== Macaca mulatta EGK_00358 (Leucine zipper protein 1) ==

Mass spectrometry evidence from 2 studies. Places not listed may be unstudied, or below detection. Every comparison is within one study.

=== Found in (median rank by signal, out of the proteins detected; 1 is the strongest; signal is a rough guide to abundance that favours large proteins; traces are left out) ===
• aortic arch — rank 2400 of 4800 (1 study)
• carotid artery — rank 2700 of 4500 (1 study)
• hippocampus — rank 3300 of 5800 (1 study)
• lung — rank 3400 of 6200 (1 study)
• cecum — rank 3900 of 6500 (1 study)
• supramarginal gyrus — rank 4000 of 6200 (1 study)
• adrenal gland — rank 4900 of 7100 (1 study)

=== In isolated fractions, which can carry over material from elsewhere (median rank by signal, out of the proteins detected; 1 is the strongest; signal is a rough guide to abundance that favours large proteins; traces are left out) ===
• prefrontal cortex, heat-stable fraction — rank 320 of 1200 (1 study)